Title: Rrp8 (Ribosomal RNA-processing protein 8) in Rattus norvegicus

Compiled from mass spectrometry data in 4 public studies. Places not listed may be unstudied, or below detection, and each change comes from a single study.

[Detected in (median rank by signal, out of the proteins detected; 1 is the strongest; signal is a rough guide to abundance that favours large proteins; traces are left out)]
R28 cells [rank 1900 of 4200 (1 study)]
heart primordium [rank 2600 of 7200 (1 study)]
primitive heart tube [rank 3300 of 7100 (1 study)]
INS-1E cells [rank 6400 of 10000 (1 study)]

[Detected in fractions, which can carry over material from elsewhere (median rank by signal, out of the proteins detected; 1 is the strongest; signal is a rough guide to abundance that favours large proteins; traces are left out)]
INS-1E cells, nucleus [rank 1400 of 9300 (1 study)]

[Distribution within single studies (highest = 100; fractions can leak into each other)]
fractions of INS-1E cells: nucleus 100, membranes 5, whole 5

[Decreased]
3 days of differentiation vs undifferentiated myoblasts — membrane-enriched fraction of rat L6 myoblast cell line differentiated into myotubes — 1.4x (n=3)
7-day myotubes vs undifferentiated myoblasts — membrane-enriched fraction of rat L6 myoblast cell line differentiated into myotubes — 1.7x (n=3)

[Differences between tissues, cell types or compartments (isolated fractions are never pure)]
nucleus vs total lysate — Rattus norvegicus INS-1E cells — 20x higher (n=3)